Homo sapiens KIFC2, Kinesin-like protein KIFC2 [Q96AC6]

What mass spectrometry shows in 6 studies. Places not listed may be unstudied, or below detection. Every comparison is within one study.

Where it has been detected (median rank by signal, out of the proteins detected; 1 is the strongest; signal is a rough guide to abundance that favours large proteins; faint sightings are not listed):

  NCI-H292 cells	no. 2400 of 6000 (1 study)
  temporal cortex	no. 3400 of 5300 (1 study)
  CA1 region of hippocampus	no. 3600 of 5300 (1 study)
  prefrontal cortex	no. 4800 of 8500 (1 study)

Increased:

  vvDD-IL15 vaccinia virus infection vs mock — human PANC-1 pancreatic carcinoma cells — 6.1× (n=4)
  vvDD-IL2 vaccinia virus infection vs mock — human PANC-1 pancreatic carcinoma cells — 4.8× (n=4)

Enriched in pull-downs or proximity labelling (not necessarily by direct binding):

  GFP-TPX2 pull-down vs GFP alone — anti-GFP pull-downs from human U2OS cells — quantified only in GFP-TPX2 (n=3)